Caenorhabditis elegans Small Nuclear RNA (snRNA) Associated protein (sna-1)

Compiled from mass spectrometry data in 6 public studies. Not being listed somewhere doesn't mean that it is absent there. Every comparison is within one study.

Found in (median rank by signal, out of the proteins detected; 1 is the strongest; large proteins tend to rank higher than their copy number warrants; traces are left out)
whole organism: no. 2100 of 4500 (1 study)
young adult: no. 2600 of 5400 (1 study)
whole animal: no. 2600 of 4300 (1 study)

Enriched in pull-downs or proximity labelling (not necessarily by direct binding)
GFP-SNA-1 anti-GFP pull-down vs control beads, in immunoprecipitates from embryonic extract of Caenorhabditis elegans expressing GFP-tagged SNA-1: quantified only in SNA-1 pull-down (n=3)
GFP-SNA-1 anti-GFP pull-down vs control beads, both from RNase A/T1-treated extract, in immunoprecipitates from RNase A/T1-treated embryonic extract of Caenorhabditis elegans expressing GFP-tagged SNA-1: quantified only in SNA-1 pull-down (n=2)
SNA-2::GFP pull-down vs control beads, DMSO-treated embryos, in anti-GFP pull-downs from embryo extracts of C. elegans expressing SNA-2::GFP and auxin-degron-tagged SNA-3: quantified only in DMSO GFP IP (n=3)
SNA-2::GFP pull-down vs control beads, 5-Ph-IAA-AM-treated embryos, in anti-GFP pull-downs from embryo extracts of C. elegans expressing SNA-2::GFP and auxin-degron-tagged SNA-3: quantified only in auxin GFP IP (n=3)
DAF-16::TurboID pull-down in daf-2(e1370) vs control line pull-down, in streptavidin pull-downs of biotinylated proteins from whole Caenorhabditis elegans animals: quantified only in DAF-16 daf-2 (n=3)